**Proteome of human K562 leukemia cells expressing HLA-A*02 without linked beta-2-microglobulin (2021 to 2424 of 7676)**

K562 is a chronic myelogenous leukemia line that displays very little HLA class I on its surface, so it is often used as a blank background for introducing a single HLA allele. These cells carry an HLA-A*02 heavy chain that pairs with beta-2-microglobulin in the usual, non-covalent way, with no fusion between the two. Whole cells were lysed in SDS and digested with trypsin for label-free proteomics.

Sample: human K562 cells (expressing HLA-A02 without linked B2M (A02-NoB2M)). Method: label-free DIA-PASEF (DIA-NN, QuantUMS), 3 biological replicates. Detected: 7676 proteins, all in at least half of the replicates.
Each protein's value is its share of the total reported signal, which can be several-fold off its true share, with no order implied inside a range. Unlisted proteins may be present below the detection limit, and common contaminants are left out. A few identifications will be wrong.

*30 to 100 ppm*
AAGAB [Q6PD74]
AATF [Q9NY61]
ABCF3 [Q9NUQ8]
ABI1 [Q8IZP0]
ACAA1 [P09110]
ACAA2 [P42765]
ACACA [Q13085]
ACBD3 [Q9H3P7]
ADI1 [Q9BV57]
AGL [P35573]
AGPAT1 [Q99943]
AK3 [Q9UIJ7]
AKAP8L [Q9ULX6]
ANAPC7 [Q9UJX3]
ANK1 [P16157]
ANKRD17 [O75179]
ANKRD28 [O15084]
ANLN [Q9NQW6]
ANXA4 [P09525]
AP1G1 [O43747]
AP2A2 [O94973]
AP3D1 [O14617]
APOE [P02649]
ARID1A [O14497]
ARL2 [P36404]
ARMC6 [Q6NXE6]
ATF1 [P18846]
ATP2B4 [P23634]
ATP5F1EP2/ATP5F1E [Q5VTU8]
ATP6V1C1 [P21283]
ATXN2 [Q99700]
AUP1 [Q9Y679]
AURKB [Q96GD4]
BABAM2 [Q9NXR7]
BCKDHB [P21953]
BLOC1S5 [Q8TDH9]
BRD4 [O60885]
C11orf98 [E9PRG8]
CARM1 [Q86X55]
CCDC25 [Q86WR0]
CCDC71L [Q8N9Z2]
CD47 [Q08722]
CDC16 [Q13042]
CDC23 [Q9UJX2]
CDK12 [Q9NYV4]
CDK9 [P50750]
CDKAL1 [Q5VV42]
CEBPB [P17676]
CELF1 [Q92879]
CELF2 [O95319]
CERS2 [Q96G23]
CHAMP1 [Q96JM3]
CHERP [Q8IWX8]
CHID1 [Q9BWS9]
CHMP1A [Q9HD42]
CHMP2A [O43633]
CHMP4A [Q9BY43]
CHRAC1 [Q9NRG0]
CLCN7 [P51798]
CLIP1 [P30622]
CLPTM1L [Q96KA5]
CLPX [O76031]
CLUH [O75153]
COMMD7 [Q86VX2]
CORO1A [P31146]
CPT2 [P23786]
CSNK1A1 [P48729]
CSTF3 [Q12996]
CTNND1 [O60716]
CUL2 [Q13617]
CUL3 [Q13618]
CWC15 [Q9P013]
CYC1 [P08574]
DCPS [Q96C86]
DCUN1D1 [Q96GG9]
DDAH2 [O95865]
DDX24 [Q9GZR7]
DDX27 [Q96GQ7]
DDX47 [Q9H0S4]
DDX51 [Q8N8A6]
DDX54 [Q8TDD1]
DDX56 [Q9NY93]
DHCR24 [Q15392]
DHRS7 [Q9Y394]
DICER1 [Q9UPY3]
DMAP1 [Q9NPF5]
DNAJA2 [O60884]
DNAJC10 [Q8IXB1]
DNTTIP2 [Q5QJE6]
DTYMK [P23919]
ECHDC1 [Q9NTX5]
EED [O75530]
EIF2AK2 [P19525]
ELAC2 [Q9BQ52]
ELP1 [O95163]
EMC4 [Q5J8M3]
EML4 [Q9HC35]
ENDOG [Q14249]
ENO2 [P09104]
EPHX2 [P34913]
EPS15 [P42566]
ERAP1 [Q9NZ08]
ERGIC3 [Q9Y282]
ESYT2 [A0FGR8]
EXOSC4 [Q9NPD3]
EXOSC8 [Q96B26]
FAF2 [Q96CS3]
FAM76A [Q8TAV0]
FBXO22 [Q8NEZ5]
FLII [Q13045]
FN3KRP [Q9HA64]
FOXK1 [P85037]
FTH1 [P02794]
FTL [P02792]
FUNDC2 [Q9BWH2]
GAGE12J/GAGE5/GAGE6/… [A6NER3]
GALK1 [P51570]
GALNT2 [Q10471]
GATD1 [Q8NB37]
GCAT [O75600]
GCDH [Q92947]
GET4 [Q7L5D6]
GLE1 [Q53GS7]
GNB1 [P62873]
GNPNAT1 [Q96EK6]
GNS [P15586]
GOPC [Q9HD26]
GSK3A [P49840]
GSN [P06396]
GTF2F1 [P35269]
GTF2F2 [P13984]
GTPBP1 [O00178]
HBQ1 [P09105]
HCCS [P53701]
HCLS1 [P14317]
HDGFL2 [Q7Z4V5]
HEXA [P06865]
HEXIM1 [O94992]
HK2 [P52789]
HMGCS1 [Q01581]
HPF1 [Q9NWY4]
HTATSF1 [O43719]
HUWE1 [Q7Z6Z7]
HYPK [Q9NX55]
IDH3G [P51553]
IKZF3 [Q9UKT9]
IMPDH1 [P20839]
INTS1 [Q8N201]
INTS11 [Q5TA45]
IPO11 [Q9UI26]
IPO8 [O15397]
IRF2BP2 [Q7Z5L9]
IST1 [P53990]
ISY1 [Q9ULR0]
JAGN1 [Q8N5M9]
KDM3B [Q7LBC6]
KIF14 [Q15058]
KIFC1 [Q9BW19]
KLC1 [Q07866]
KPNA1 [P52294]
KTN1 [Q86UP2]
LAMP1 [P11279]
LAMTOR5 [O43504]
LARP4B [Q92615]
LARP7 [Q4G0J3]
LAS1L [Q9Y4W2]
LENG8 [Q96PV6]
LEO1 [Q8WVC0]
LIG1 [P18858]
LIN28B [Q6ZN17]
LRRC8A [Q8IWT6]
LSM6 [P62312]
LTV1 [Q96GA3]
LZTFL1 [Q9NQ48]
MAK16 [Q9BXY0]
MAT2B [Q9NZL9]
MBD3 [O95983]
MBNL1 [Q9NR56]
MDC1 [Q14676]
MDN1 [Q9NU22]
ME2 [P23368]
MED1 [Q15648]
MEPCE [Q7L2J0]
MFAP1 [P55081]
MKKS [Q9HB66]
MKRN2 [Q9H000]
MMAB [Q96EY8]
MMTAG2 [Q9BU76]
MMUT [P22033]
MPST [P25325]
MRPL14 [Q6P1L8]
MRPL15 [Q9P015]
MRPL20 [Q9BYC9]
MRPL21 [Q7Z2W9]
MRPL22 [Q9NWU5]
MRPL37 [Q9BZE1]
MRPL39 [Q9NYK5]
MRPL4 [Q9BYD3]
MRPL40 [Q9NQ50]
MRPL46 [Q9H2W6]
MRPL50 [Q8N5N7]
MRPL53 [Q96EL3]
MRPS21 [P82921]
MRPS31 [Q92665]
MRPS7 [Q9Y2R9]
MRRF [Q96E11]
MSH3 [P20585]
MSI2 [Q96DH6]
MTHFR [P42898]
NBAS [A2RRP1]
NCAPH [Q15003]
NCOR1 [O75376]
NDC1 [Q9BTX1]
NDUFA4 [O00483]
NDUFAF2 [Q8N183]
NDUFC2 [O95298]
NDUFS5 [O43920]
NDUFS6 [O75380]
NFE2 [Q16621]
NIBAN1 [Q9BZQ8]
NIFK [Q9BYG3]
NIP7 [Q9Y221]
NIPSNAP3A [Q9UFN0]
NLE1 [Q9NVX2]
NMD3 [Q96D46]
NMNAT1 [Q9HAN9]
NOB1 [Q9ULX3]
NOC4L [Q9BVI4]
NOL10 [Q9BSC4]
NOL11 [Q9H8H0]
NOL7 [Q9UMY1]
NOSIP [Q9Y314]
NOSTRIN [Q8IVI9]
NSA2 [O95478]
NSUN5 [Q96P11]
NT5DC2 [Q9H857]
NUBP1 [P53384]
NUDCD1 [Q96RS6]
NUDCD3 [Q8IVD9]
NUDT1 [P36639]
NUP107 [P57740]
NUP153 [P49790]
NUP58 [Q9BVL2]
NXF1 [Q9UBU9]
OGT [O15294]
ORC5 [O43913]
OSBPL8 [Q9BZF1]
OSGEP [Q9NPF4]
OSTF1 [Q92882]
OTUD6B [Q8N6M0]
P3H1 [Q32P28]
PACSIN2 [Q9UNF0]
PARG [Q86W56]
PARN [O95453]
PCYOX1L [Q8NBM8]
PDLIM4 [P50479]
PEPD [P12955]
PLCB3 [Q01970]
PLOD3 [O60568]
PLPBP [O94903]
PLXNA1 [Q9UIW2]
POLDIP2 [Q9Y2S7]
POLDIP3 [Q9BY77]
POLR1G [O15446]
POLR2A [P24928]
POLR2B [P30876]
POMP [Q9Y244]
POP1 [Q99575]
POP4 [O95707]
PPIL4 [Q8WUA2]
PPIP5K2 [O43314]
PPP1CC [P36873]
PPP1R7 [Q15435]
PPP1R8 [Q12972]
PPT1 [P50897]
PRCC [Q92733]
PRCP [P42785]
PRKCD [Q05655]
PRPF38A [Q8NAV1]
PRPSAP1 [Q14558]
PRRC2C [Q9Y520]
PSAP [P07602]
PSEN1 [P49768]
PTGES2 [Q9H7Z7]
PTPN11 [Q06124]
PUM3 [Q15397]
PUS7 [Q96PZ0]
PWP1 [Q13610]
QDPR [P09417]
RAB11FIP1 [Q6WKZ4]
RABL6 [Q3YEC7]
RANBP9 [Q96S59]
RBM10 [P98175]
RBM12B [Q8IXT5]
RBM17 [Q96I25]
RBM22 [Q9NW64]
RBM25 [P49756]
RBM4 [Q9BWF3]
RBX1 [P62877]
RDH11 [Q8TC12]
RECQL [P46063]
RELA [Q04206]
RGS10 [O43665]
RIMOC1 [A6NDU8]
RMC1 [Q96DM3]
RNASEH2C [Q8TDP1]
RNASET2 [O00584]
RREB1 [Q92766]
RRP1B [Q14684]
RRP8 [O43159]
S100A13 [Q99584]
SAR1B [Q9Y6B6]
SARS2 [Q9NP81]
SCFD2 [Q8WU76]
SDCBP [O00560]
SDF4 [Q9BRK5]
SDSL [Q96GA7]
SEC16A [O15027]
SEC23A [Q15436]
SEC24D [O94855]
SEPHS1 [P49903]
SH3GLB1 [Q9Y371]
SLC1A4 [P43007]
SLC25A19 [Q9HC21]
SLC29A1 [Q99808]
SLC4A1AP [Q9BWU0]
SMAP2 [Q8WU79]
SMARCB1 [Q12824]
SMC2 [O95347]
SMNDC1 [O75940]
SMPD4 [Q9NXE4]
SNCG [O76070]
SNX1 [Q13596]
SNX12 [Q9UMY4]
SNX2 [O60749]
SNX5 [Q9Y5X3]
SOAT1 [P35610]
SPAG9 [O60271]
SPNS1 [Q9H2V7]
SPR [P35270]
SRA1 [Q9HD15]
SSU72 [Q9NP77]
STAG2 [Q8N3U4]
STT3B [Q8TCJ2]
STUB1 [Q9UNE7]
STX8 [Q9UNK0]
STXBP1 [P61764]
SUGP2 [Q8IX01]
SUPT5H [O00267]
TACC3 [Q9Y6A5]
TARS2 [Q9BW92]
TBC1D24 [Q9ULP9]
TBP [P20226]
TEX10 [Q9NXF1]
TFB1M [Q8WVM0]
TFB2M [Q9H5Q4]
TMED7 [Q9Y3B3]
TMEM109 [Q9BVC6]
TMX4 [Q9H1E5]
TOE1 [Q96GM8]
TP53RK [Q96S44]
TPRKB [Q9Y3C4]
TRAPPC10 [P48553]
TRMT11 [Q7Z4G4]
TRMT1L [Q7Z2T5]
TRMT5 [Q32P41]
TRPV2 [Q9Y5S1]
TSG101 [Q99816]
TST [Q16762]
TUBA1A [Q71U36]
TXNDC9 [O14530]
TYW3 [Q6IPR3]
UBA5 [Q9GZZ9]
UBE2O [Q9C0C9]
UBL5 [Q9BZL1]
UBP1 [Q9NZI7]
UBQLN2 [Q9UHD9]
UBR5 [O95071]
UBXN4 [Q92575]
UBXN6 [Q9BZV1]
UBXN7 [O94888]
UNC5B [Q8IZJ1]
UPF2 [Q9HAU5]
UPF3B [Q9BZI7]
UQCC2 [Q9BRT2]
UQCRQ [O14949]
USP9X [Q93008]
UTP18 [Q9Y5J1]
WASHC2C [Q9Y4E1]
WBP11 [Q9Y2W2]
WDR18 [Q9BV38]
WDR74 [Q6RFH5]
XRCC1 [P18887]
YME1L1 [Q96TA2]
YOD1 [Q5VVQ6]
ZC3H14 [Q6PJT7]
ZC3H4 [Q9UPT8]
ZCCHC3 [Q9NUD5]
ZCCHC8 [Q6NZY4]
ZCCHC9 [Q8N567]
ZNF182 [P17025]
ZNF622 [Q969S3]
ZNRD2 [O60232]
ZW10 [O43264]